Title: PYM1 Mago-bind domain-containing protein, Cavia porcellus

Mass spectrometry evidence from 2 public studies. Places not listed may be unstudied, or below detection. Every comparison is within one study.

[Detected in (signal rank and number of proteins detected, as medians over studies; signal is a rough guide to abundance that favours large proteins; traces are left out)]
  retina — #3500 of 6600 (1 study)
  sclera — #3900 of 6100 (1 study)
  choroid — #4200 of 6700 (1 study)

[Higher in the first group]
  aortic constriction plus isoproterenol heart failure vs sham control — left ventricle free wall of guinea pig hearts — 1.3-fold (n=4)